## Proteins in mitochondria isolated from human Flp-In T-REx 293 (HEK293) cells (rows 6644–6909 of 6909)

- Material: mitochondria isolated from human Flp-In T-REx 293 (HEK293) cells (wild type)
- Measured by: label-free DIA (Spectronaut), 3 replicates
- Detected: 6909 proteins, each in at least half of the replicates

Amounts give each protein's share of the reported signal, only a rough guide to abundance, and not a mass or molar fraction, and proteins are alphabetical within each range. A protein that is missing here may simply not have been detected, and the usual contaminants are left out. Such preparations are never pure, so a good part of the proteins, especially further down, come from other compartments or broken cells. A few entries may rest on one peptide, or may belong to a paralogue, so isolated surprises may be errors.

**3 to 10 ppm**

| Gene | Annotated in |
| --- | --- |
| AACS | cytoplasm and cytosol |
| ACP3 | secreted and cell membrane |
| ACTR6 | cytoplasm and cytoskeleton |
| ACVR2A | cell membrane |
| ADA | cell membrane and cell junction |
| AFTPH | cytoplasm and perinuclear region |
| AKIP1 | nucleus |
| AMDHD2 |  |
| ANKIB1 |  |
| ANKRD16 | cytoplasm and nucleus |
| ANKRD40 |  |
| ARHGAP10 | cytoplasm and perinuclear region |
| ARHGAP11B/ARHGAP11A | mitochondrion |
| ARHGEF10 |  |
| ARID3B | nucleus |
| ASAP2 | cytoplasm and Golgi |
| ASPM | cytoplasm and cytoskeleton |
| ATAD5 | nucleus |
| ATF2/ATF7 | nucleus and cytoplasm |
| ATM | nucleus and cytoplasmic vesicle |
| BLTP1 | cell membrane and endoplasmic reticulum |
| BOD1L1 | chromosome |
| BUB1 | nucleus and chromosome |
| C5orf24 |  |
| C5orf63 |  |
| CAAP1 |  |
| CACTIN | nucleus and cytoplasm |
| CCDC91 | membrane and Golgi |
| CDC42EP3 | endomembrane system and cytoplasm |
| CDK8 | nucleus |
| CDKN2C |  |
| CEP162 | cytoplasm and cytoskeleton |
| CEP295 | cytoplasm and cytoskeleton |
| CEP57L1 | cytoplasm and cytoskeleton |
| CEP78 | cytoplasm and cytoskeleton |
| CFAP97 |  |
| CLMP | cell junction and tight junction |
| CPEB4 | cytoplasm and cell projection |
| CRACR2A | cytoplasm and cytoskeleton |
| CTTNBP2NL | cell projection and lamellipodium |
| CXCL16 | cell membrane and secreted |
| DCAF6 | nucleus |
| DGUOK | mitochondrion |
| DMWD | cytoplasm and nucleus |
| DNAJB2 | cytoplasm and nucleus |
| DNAJC12 | cytoplasm |
| DOP1B | early endosome membrane and Golgi |
| ELL | nucleus and cajal body |
| EP400 | nucleus |
| ERCC3 | nucleus |
| EYA3 | cytoplasm and nucleus |
| EZH2 | nucleus |
| FAXC | membrane |
| FBXO11 | nucleus and chromosome |
| FBXO38 | cytoplasm and cytosol |
| FGFR4 | cell membrane and endosome |
| FHL3 | nucleus and cytoplasm |
| FNTB |  |
| FOXG1 | nucleus |
| FOXO1 | cytoplasm and nucleus |
| FUT10 | endoplasmic reticulum and Golgi |
| GATA4 | nucleus |
| GBE1 |  |
| GEN1 | nucleus |
| GINS4 | nucleus and chromosome |
| GTSE1 | cytoplasm and cytoskeleton |
| HACD2 | endoplasmic reticulum |
| HBEGF | secreted and extracellular space |
| HPS3 | cytoplasm and cytosol |
| INTS12 | nucleus |
| INTS4 | nucleus and cytoplasm |
| ITGA9 | membrane |
| ITGB8 | cell membrane |
| KANK1 | cytoplasm and cell cortex |
| KANK2 | cytoplasm and mitochondrion |
| KCNMB4 | membrane |
| KDM5A | nucleus and nucleolus |
| KIAA1549L | membrane |
| KLRG2 | membrane |
| LCMT2 |  |
| LIN9 | nucleus and nucleoplasm |
| LIPT1 | mitochondrion |
| LRP10 | membrane and coated pit |
| MAK16 | nucleus and nucleolus |
| MDM1 | nucleus and cytoplasm |
| MNAT1 | nucleus |
| MTMR14 | cytoplasm |
| MYO5C |  |
| NAB1 | nucleus |
| NBEAL1 |  |
| NFE2L1 | endoplasmic reticulum and nucleus |
| NFKBIB | cytoplasm and nucleus |
| NFRKB | nucleus |
| NFX1 | nucleus |
| NIP7 | nucleus and nucleolus |
| NMNAT3 | mitochondrion |
| NOL8 | nucleus and nucleolus |
| NUB1 | nucleus |
| OGFR | cytoplasm and nucleus |
| PAPLN | secreted |
| PFKFB3 |  |
| PHF2 | nucleus and nucleolus |
| PIGL | endoplasmic reticulum |
| PIKFYVE | endosome membrane and early endosome membrane |
| PIR | nucleus and cytoplasm |
| PPP4R2 | cytoplasm and cytoskeleton |
| QRICH1 | nucleus and cytoplasm |
| RASEF | cytoplasm and perinuclear region |
| RECQL4 | cytoplasm and nucleus |
| RELT | cell membrane and cytoplasm |
| RNASEL | cytoplasm and mitochondrion |
| RPGR | cytoplasm and cytoskeleton |
| RPS6KA4 | nucleus |
| SCARA3 | endoplasmic reticulum and Golgi |
| SDCCAG8 | cytoplasm and cytoskeleton |
| SETD2 | nucleus and chromosome |
| SETD9 |  |
| SLC2A3 | cell membrane and perikaryon |
| SLC43A2 | cell membrane and basolateral cell membrane |
| SLC44A5 | cell membrane |
| SMYD2 | cytoplasm and cytosol |
| SNPH | membrane and synapse |
| SNX8 | early endosome membrane |
| SP2 | nucleus |
| STK33 | cytoplasm and cytoskeleton |
| SYK | cell membrane and cytoplasm |
| SYTL5 | membrane |
| TAF6 | nucleus |
| TCAIM | mitochondrion |
| TCHP | cytoplasm and cytoskeleton |
| TEX30 |  |
| THAP12 |  |
| TMEM44 | membrane |
| TOPBP1 | nucleus and chromosome |
| TPRKB | cytoplasm and cytosol |
| TRIM56 | cytoplasm |
| TRIM59/IFT80 | endoplasmic reticulum |
| TRPS1 | nucleus |
| TSPAN10 | cell membrane |
| TTC38 |  |
| TTI2 |  |
| UBAC1 | cytoplasm |
| UBE3B | postsynaptic density |
| UBE4B | cytoplasm and nucleus |
| URB2 | nucleus and nucleolus |
| USP36 | nucleus and nucleolus |
| WNK3 | cytoplasm |
| WRN | nucleus and nucleolus |
| WRNIP1 | nucleus and cytoplasm |
| XRCC4 | nucleus and chromosome |
| ZC3H8 | nucleus |
| ZCCHC8 | nucleus and nucleoplasm |
| ZEB1 | nucleus |
| ZNF121 | nucleus |
| ZNF234 | nucleus |
| ZNF451 | nucleus and pml body |
| ZNF609 | nucleus |
| ZNF644 | nucleus |

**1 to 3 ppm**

| Symbol | Annotated in |
| --- | --- |
| ADGRB2 | cell membrane and secreted |
| AP5M1 | cytoplasm and cytosol |
| ASTN1 | cell membrane and perikaryon |
| ATG12 | cytoplasm and preautophagosomal structure membrane |
| B3GNT5 | Golgi |
| BCAS3 | nucleus and cytoplasm |
| BTBD9 |  |
| C2orf15 |  |
| CAMK4 | cytoplasm and nucleus |
| CAMSAP2 | cytoplasm and cytoskeleton |
| CAPN5 |  |
| CC2D1B | nucleus |
| CCDC136 | cytoplasmic vesicle and secretory vesicle |
| CCHCR1 | cytoplasm and nucleus |
| CDC45 | nucleus and chromosome |
| CEP95 | cytoplasm and cytoskeleton |
| CPPED1 | cytoplasm |
| CWC25 | nucleus |
| CYLD | cytoplasm and perinuclear region |
| DCTD |  |
| DLL1 | apical cell membrane and cell junction |
| DTX3 | cytoplasm |
| E4F1 | nucleus and nucleoplasm |
| EID2 | nucleus |
| EPB41L4A | cytoplasm and cytoskeleton |
| F8A1 | cytoplasm and nucleus |
| FAH |  |
| FAM111B |  |
| FAM184A | cytoplasm and p-body |
| FAM76A |  |
| FBXO4 | cytoplasm |
| FBXO5 | nucleus and cytoplasm |
| GAS2L3 | cytoplasm and cytoskeleton |
| GINS3 | nucleus and chromosome |
| GMIP |  |
| GPATCH2 | nucleus and nucleolus |
| HAUS2 | cytoplasm and cytoskeleton |
| HCN2 | cell membrane |
| HERPUD2 | membrane |
| ICE1 | nucleus and cajal body |
| ITGB3 | cell membrane and cell projection |
| KDM3A | cytoplasm and nucleus |
| KIF16B | cytoplasm and cytoskeleton |
| KIZ | cytoplasm and cytoskeleton |
| LARGE2 | Golgi |
| LDHD | mitochondrion |
| LIN7B | cell membrane and basolateral cell membrane |
| LRRC3 | membrane |
| LRSAM1 | cytoplasm |
| MIPOL1 |  |
| MTCL1 | lateral cell membrane and apical cell membrane |
| MTF2 | nucleus |
| NBPF19/NBPF26/NBPF20/… | cytoplasm |
| NCOA3 | cytoplasm and nucleus |
| NOPCHAP1 | nucleus |
| NR3C1 | cytoplasm and nucleus |
| PAQR9 | cell membrane |
| PGM2L1 | cytoplasm and cytosol |
| PJA2 | cytoplasm and cell membrane |
| PLEKHG4 |  |
| POLR2M | nucleus |
| PRRG4 | endoplasmic reticulum and cell membrane |
| PRSS23 | secreted |
| RALGPS2 | cytoplasm and cell membrane |
| RBM19 | nucleus and nucleolus |
| RBM6 | nucleus |
| RNF157 | cytoplasm |
| RP9 | nucleus |
| RREB1 | nucleus |
| SEMA3C | secreted |
| SGCB | cell membrane and sarcolemma |
| SLC35G2 | cell membrane and cytoplasmic vesicle |
| SMAD9 | cytoplasm and nucleus |
| SMIM29 | membrane |
| SMURF2 | nucleus and cytoplasm |
| SPATA2 | cytoplasm and nucleus |
| SPRYD3 |  |
| STX11 | membrane and Golgi |
| SULT1A3/SULT1A4 | cytoplasm |
| TBC1D22B |  |
| TBC1D2B | early endosome |
| TDRD7 | cytoplasm |
| THUMPD1 |  |
| TMTC1 | membrane and endoplasmic reticulum |
| TRAF5 | cytoplasm and cytosol |
| TRAK2 | cytoplasm and early endosome |
| TTC3 | nucleus and cytoplasm |
| UBL7 |  |
| USP3 | nucleus and cytoplasm |
| VEZF1 | nucleus |
| YAP1 | cytoplasm and nucleus |
| ZFP62 | nucleus |
| ZMIZ1 | nucleus and nucleoplasm |
| ZMYM2 | nucleus |
| ZNF460 | nucleus |
| ZNF585B/ZNF585A | nucleus |
| ZNF618 | nucleus and chromosome |
| ZNF691 | nucleus |
| ZNF829/ZNF383 | nucleus |

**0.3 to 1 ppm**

| Gene name | Annotated in |
| --- | --- |
| CDKN2AIPNL |  |
| GDPGP1 | cytoplasm |
| IFT57 | cell projection and cilium |
| KDM5C | nucleus |
| ST6GALNAC4 | Golgi |
| WDR76 |  |
| ZBTB14 | nucleus |
| ZNF275 | nucleus |

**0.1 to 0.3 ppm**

| Gene | Annotated in |
| --- | --- |
| METTL1 | nucleus |